**Gondoic acid**

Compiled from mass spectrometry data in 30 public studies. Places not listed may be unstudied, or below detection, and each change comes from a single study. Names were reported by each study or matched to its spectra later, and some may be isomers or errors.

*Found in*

• liver (Mus musculus) [6 studies]
• blood serum (Mus musculus) [6 studies]
• heart (Mus musculus) [3 studies]
• blood serum (Homo sapiens) [2 studies]
• breast milk (Homo sapiens) [2 studies]
• liver (Rattus norvegicus) [2 studies]
• blood plasma (Bos taurus) [1 study]
• uterine fluid (Bos taurus) [1 study]
• feces (Felis catus) [1 study]
• PC-3 cells (Homo sapiens) [1 study]
• K562 cells (Homo sapiens) [1 study]
• feces (Homo sapiens) [1 study]
• cerebellum (Homo sapiens) [1 study]
• inferior temporal gyrus (Homo sapiens) [1 study]
• HEK293 cells (Homo sapiens) [1 study]
• kidney (Mus musculus) [1 study]
• lung (Mus musculus) [1 study]
• blood serum (Mus musculus with Pseudomonas aeruginosa) [1 study]
• bone marrow-derived macrophages (Mus musculus) [1 study]
• cecal contents (Mus musculus with Clostridium sporogenes) [1 study]
• feces (Mus musculus with Clostridium sporogenes) [1 study]
• urine (Mus musculus) [1 study]
• blood plasma (Mus musculus) [1 study]
• cecal contents (Mus musculus with Bacteroides thetaiotaomicron with Clostridium sporogenes with Escherichia coli) [1 study]
• cecal contents (Mus musculus with Bacteroides thetaiotaomicron with Clostridium sporogenes with Escherichia coli with Clostridioides difficile) [1 study]
• skeletal muscle (Mus musculus) [1 study]
• brain (Mus musculus) [1 study]
• cecal contents (Mus musculus) [1 study]
• cecal contents (Mus musculus with Tritrichomonas musculis) [1 study]
• cecum (Mus musculus) [1 study]
• cecum (Mus musculus with Tritrichomonas musculis) [1 study]
• blood serum (Mus musculus with Tritrichomonas musculis) [1 study]
• duodenum (Rattus norvegicus) [1 study]
• ileum (Rattus norvegicus) [1 study]
• heart (Rattus norvegicus) [1 study]
• blood serum (Rattus norvegicus) [1 study]
• esophageal epithelium (Rattus norvegicus) [1 study]
• feces (Sus scrofa) [1 study]
• feces (Sus scrofa with Escherichia coli) [1 study]
• feces (microbial community with Canis lupus familiaris) [1 study]

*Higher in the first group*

• serum of 15-month-old male mice | 16 h fast vs fed, SIRT1 overexpression | 1.7-fold (n=7)
• serum of 15-month-old male mice | 4 h fast vs fed, SIRT1 overexpression | 1.8-fold (n=7)
• feces of healthy adult domestic shorthair cats | clindamycin with placebo (days 26-28) vs baseline | 1.8-fold (n=8)
• human K562 cells | 1000 nM methotrexate (24 h) vs vehicle | 1.8-fold (n=10)